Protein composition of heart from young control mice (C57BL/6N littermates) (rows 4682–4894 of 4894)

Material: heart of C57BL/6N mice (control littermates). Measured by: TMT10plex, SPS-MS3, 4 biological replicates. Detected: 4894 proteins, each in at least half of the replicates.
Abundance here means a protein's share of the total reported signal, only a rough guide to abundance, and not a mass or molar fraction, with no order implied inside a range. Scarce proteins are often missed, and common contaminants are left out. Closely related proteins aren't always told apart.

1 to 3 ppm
* 2310009B15Rik, RIKEN cDNA 2310009B15 gene
* A430005L14Rik, UPF0688 protein C1orf174 homolog
* Abcc1, Multidrug resistance-associated protein 1
* Abhd15, Protein ABHD15
* Abl2, Tyrosine-protein kinase ABL2
* Adcy5, Adenylate cyclase type 5
* Agtpbp1, Cytosolic carboxypeptidase 1
* Ajuba, LIM domain-containing protein ajuba
* Amer1, APC membrane recruitment protein 1
* Arap2, Arf-GAP with Rho-GAP domain, ANK repeat and PH domain-containing protein 2
* Arhgap30, Rho GTPase-activating protein 30
* Atg13, Autophagy-related protein 13
* Axin1, Axin-1
* Bach1, Transcription regulator protein BACH1
* BC034090, cDNA sequence BC034090
* Bclaf3, BCLAF1 and THRAP3 family member 3
* Bicra, BRD4-interacting chromatin-remodeling complex-associated protein
* Bltp2, Bridge-like lipid transfer protein family member 2
* Bpifb9a, Vomeromodulin
* Cacul1, CDK2-associated and cullin domain-containing protein 1
* Casp1, Caspase-1
* Cbll1, E3 ubiquitin-protein ligase Hakai
* Ccdc107, Coiled-coil domain-containing protein 107
* Cdadc1, Cytidine and dCMP deaminase domain-containing protein 1
* Cdc16, Cell division cycle protein 16 homolog
* Cdc42se2, CDC42 small effector protein 2
* Cdyl, Chromodomain Y-like protein
* Colgalt2, Procollagen galactosyltransferase 2
* Commd4, COMM domain-containing protein 4
* Cpn1, Carboxypeptidase N catalytic chain
* Ddhd2, Triacylglycerol hydrolase DDHD2
* Dennd4b, DENN domain-containing protein 4B
* Derl1, Derlin-1
* Dgat2, Diacylglycerol O-acyltransferase 2
* Dhx34, Probable ATP-dependent RNA helicase DHX34
* Dhx35, Probable ATP-dependent RNA helicase DHX35
* Dmwd, Dystrophia myotonica WD repeat-containing protein
* Dvl2, Segment polarity protein dishevelled homolog DVL-2
* Efhd1, EF-hand domain-containing protein D1
* Ercc4, DNA repair endonuclease XPF
* Evpl, Envoplakin
* Exoc6b, Exocyst complex component 6B
* Ezh2, Histone-lysine N-methyltransferase EZH2
* Fam20b, Glycosaminoglycan xylosylkinase
* Gga3, ADP-ribosylation factor-binding protein GGA3
* Gle1, mRNA export factor GLE1
* Gnptg, N-acetylglucosamine-1-phosphotransferase subunit gamma
* Gpat3, Glycerol-3-phosphate acyltransferase 3
* Gpatch11, G patch domain-containing protein 11
* Gprc5b, G-protein coupled receptor family C group 5 member B
* Grap2, GRB2-related adaptor protein 2
* Gucy1a2, Guanylate cyclase soluble subunit alpha-2
* Gypc, Glycophorin-C
* Hells, Lymphocyte-specific helicase
* Helz, Probable helicase with zinc finger domain
* Herpud1, Homocysteine-responsive endoplasmic reticulum-resident ubiquitin-like domain member 1 protein
* Hirip3, HIRA-interacting protein 3
* Hsd17b7, 3-keto-steroid reductase/17-beta-hydroxysteroid dehydrogenase 7
* Ighmbp2, DNA-binding protein SMUBP-2
* Impact, Protein IMPACT
* Itpr3, Inositol 1,4,5-trisphosphate-gated calcium channel ITPR3
* Jam3, Junctional adhesion molecule C
* Kank4, KN motif and ankyrin repeat domain-containing protein 4
* Kansl1, KAT8 regulatory NSL complex subunit 1
* Kat6a, Histone acetyltransferase KAT6A
* Kcp, Kielin/chordin-like protein
* Kctd10, BTB/POZ domain-containing adapter for CUL3-mediated RhoA degradation protein 3
* Kif11, Kinesin-like protein KIF11
* Kif2c, Kinesin-like protein KIF2C
* Kifc1, Kinesin-like protein KIFC1
* Lix1l, LIX1-like protein
* Lsm11, U7 snRNA-associated Sm-like protein LSm11
* Maff, Transcription factor MafF
* Map2k7, Dual specificity mitogen-activated protein kinase kinase 7
* Map3k11, Mitogen-activated protein kinase kinase kinase 11
* Masp1, Mannan-binding lectin serine protease 1
* Mcrs1, Microspherule protein 1
* Mdk, Midkine
* Med19, Mediator of RNA polymerase II transcription subunit 19
* Mettl9, Protein-L-histidine N-pros-methyltransferase
* Mlst8, Target of rapamycin complex subunit LST8
* Mterf4, Transcription termination factor 4, mitochondrial
* Mtg2, Mitochondrial ribosome-associated GTPase 2
* Myo1f, Myosin IF
* Mzb1, Marginal zone B- and B1-cell-specific protein
* Nacc1, Nucleus accumbens-associated protein 1
* Nme4, Nucleoside diphosphate kinase, mitochondrial
* Nol11, Nucleolar protein 11
* Nr2f6, Nuclear receptor subfamily 2 group F member 6
* Orc4, Origin recognition complex subunit 4
* Paat, ATPase PAAT
* Pclaf, PCNA-associated factor
* Pcmtd2, Protein-L-isoaspartate O-methyltransferase domain-containing protein 2
* Pde4d, 3',5'-cyclic-AMP phosphodiesterase 4D
* Phf23, PHD finger protein 23
* Pigs, GPI-anchor transamidase component PIGS
* Pik3r2, Phosphatidylinositol 3-kinase regulatory subunit beta
* Pikfyve, 1-phosphatidylinositol 3-phosphate 5-kinase
* Pinx1, PIN2/TERF1-interacting telomerase inhibitor 1
* Polg, DNA polymerase subunit gamma-1
* Polr1c, DNA-directed RNA polymerases I and III subunit RPAC1
* Polr1h, DNA-directed RNA polymerase I subunit RPA12
* Polr3f, DNA-directed RNA polymerase III subunit RPC6
* Ppp1r1b, Protein phosphatase 1 regulatory subunit 1B
* Prkd3, Serine/threonine-protein kinase D3
* Prmt3, Protein arginine N-methyltransferase 3
* Prpf39, Pre-mRNA-processing factor 39
* Ptpn14, Tyrosine-protein phosphatase non-receptor type 14
* Pus7l, Pseudouridylate synthase PUS7L
* Pwp2, Periodic tryptophan protein 2 homolog
* Pwwp3a, PWWP domain-containing DNA repair factor 3A
* R3hcc1l, Coiled-coil domain-containing protein R3HCC1L
* Rab24, Ras-related protein Rab-24
* Rab39a, Ras-related protein Rab-39A
* Ramac, RNA guanine-N7 methyltransferase activating subunit
* Rasal3, RAS protein activator like-3
* Reck, Reversion-inducing cysteine-rich protein with Kazal motifs
* Riok2, Serine/threonine-protein kinase RIO2
* Rras, Ras-related protein R-Ras
* Sbf2, Myotubularin-related protein 13
* Setx, Probable helicase senataxin
* Slc35a5, UDP-sugar transporter protein SLC35A5
* Slc7a6os, Probable RNA polymerase II nuclear localization protein SLC7A6OS
* Sp2, Transcription factor Sp2
* Spry1, Protein sprouty homolog 1
* Spry4, Protein sprouty homolog 4
* Sting1, Stimulator of interferon genes protein
* Sufu, Suppressor of fused homolog
* Swi5, DNA repair protein SWI5 homolog
* Sycp1, Synaptonemal complex protein 1
* Syn1, Synapsin-1
* Synj2, Synaptojanin-2
* Taf12, Transcription initiation factor TFIID subunit 12
* Tango6, Transport and Golgi organization protein 6 homolog
* Tasp1, Threonine aspartase 1
* Tbc1d10a, TBC1 domain family member 10A
* Tceanc2, Transcription elongation factor A N-terminal and central domain-containing protein 2
* Tgoln1/Tgoln2, Trans-Golgi network integral membrane protein 1
* Tm9sf3, Transmembrane 9 superfamily member 3
* Tmem177, Transmembrane protein 177
* Ttf1, Transcription termination factor 1
* Tuft1, Tuftelin
* Tut1, Speckle targeted PIP5K1A-regulated poly(A) polymerase
* Vasn, Vasorin
* Wdr83, WD repeat domain-containing protein 83
* Yeats2, YEATS domain-containing protein 2
* Zbed3, Zinc finger BED domain-containing protein 3
* Zc3h12c, Probable ribonuclease ZC3H12C
* Zc3h7a, Zinc finger CCCH type containing 7 A
* Znf451, E3 SUMO-protein ligase ZNF451
* Znf568, Zinc finger protein 568

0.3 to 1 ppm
* Aff1, AF4/FMR2 family member 1
* Aplf, Aprataxin and PNK-like factor
* Arhgap32, Rho GTPase-activating protein 32
* Aurkb, Aurora kinase B
* C1rb/C1ra, Complement C1r-B subcomponent
* Calb1/Calb2, Calbindin
* Camkk2, Calcium/calmodulin-dependent protein kinase kinase 2
* Cenph, Centromere protein H
* Cenpt, Centromere protein T
* Chaf1b, Chromatin assembly factor 1 subunit B
* Cir1, Corepressor interacting with RBPJ 1
* Clcn7, H(+)/Cl(-) exchange transporter 7
* Cop1, E3 ubiquitin-protein ligase COP1
* Ctla2a, Protein CTLA-2-alpha
* Ctla2b, Protein CTLA-2-beta
* Daxx, Death domain-associated protein 6
* Fgfr1, Fibroblast growth factor receptor 1
* Frmd4b, FERM domain-containing protein 4B
* Gtpbp6, Putative GTP-binding protein 6
* H2-Ab1, H-2 class II histocompatibility antigen, A beta chain
* Ifnar2, Interferon alpha/beta receptor 2
* Irak1, Interleukin-1 receptor-associated kinase 1
* Kiaa0232, Uncharacterized protein KIAA0232
* Kirrel1, Kin of IRRE-like protein 1
* Klf3/Klf12, Krueppel-like factor 3
* Lrch4, Leucine-rich repeat and calponin homology domain-containing protein 4
* Map2k5, Dual specificity mitogen-activated protein kinase kinase 5
* Med25, Mediator of RNA polymerase II transcription subunit 25
* Myo1g, Unconventional myosin-Ig
* Nle1, Notchless protein homolog 1
* Npr1, Atrial natriuretic peptide receptor 1
* Nr2c1, Nuclear receptor subfamily 2 group C member 1
* Nup85, Nuclear pore complex protein Nup85
* Pask, PAS domain-containing serine/threonine-protein kinase
* Pcbp3, Poly(rC)-binding protein 3
* Phf24, PHD finger protein 24
* Pkhd1l1, Fibrocystin-L
* Ppdpf, Pancreatic progenitor cell differentiation and proliferation factor
* Ptpn18, Tyrosine-protein phosphatase non-receptor type 18
* Ptprc, Receptor-type tyrosine-protein phosphatase C
* Rab31, Ras-related protein Rab-31
* Rnf168, E3 ubiquitin-protein ligase RNF168
* Shq1, Protein SHQ1 homolog
* Sirt7, NAD-dependent protein deacetylase sirtuin-7
* Six4, Homeobox protein SIX4
* Tmem209, Transmembrane protein 209
* Traf6, TNF receptor-associated factor 6
* Ube2c, Ubiquitin-conjugating enzyme E2 C
* Unc13b, Protein unc-13 homolog B
* Wdr24, GATOR2 complex protein WDR24
* Zc3h3, Zinc finger CCCH domain-containing protein 3
* Zmym3, Zinc finger MYM-type protein 3
* Znf263, Zinc finger protein 263
* Znf48, Zinc finger protein 48

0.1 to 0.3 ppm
* Aagab, Alpha- and gamma-adaptin-binding protein p34
* Cyp4b1, Cytochrome P450 4B1
* Hivep2/Hivep1, Transcription factor HIVEP2
* Kdm5b, Lysine-specific demethylase 5B
* Kif22, Kinesin-like protein KIF22
* Lamb3, Laminin subunit beta-3
* Otud1, OTU domain-containing protein 1
* Wdr47, WD repeat-containing protein 47